== SLC4A1AP – solute carrier family 4 (anion exchanger), member 1, adaptor protein in Sus scrofa ==

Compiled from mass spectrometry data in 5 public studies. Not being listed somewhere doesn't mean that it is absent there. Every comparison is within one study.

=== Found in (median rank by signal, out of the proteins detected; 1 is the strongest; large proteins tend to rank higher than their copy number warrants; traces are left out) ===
* right atrium [rank 2100 of 5200 (1 study)]
* left atrium [rank 2100 of 5200 (1 study)]
* right ventricle [rank 2200 of 5000 (1 study)]
* left ventricle [rank 2300 of 5000 (1 study)]
* pancreatic ductal organoids [rank 3300 of 8300 (1 study)]
* pancreas [rank 3300 of 6500 (2 studies, 3200 to 3300)]
* endometrium [rank 3400 of 5100 (1 study)]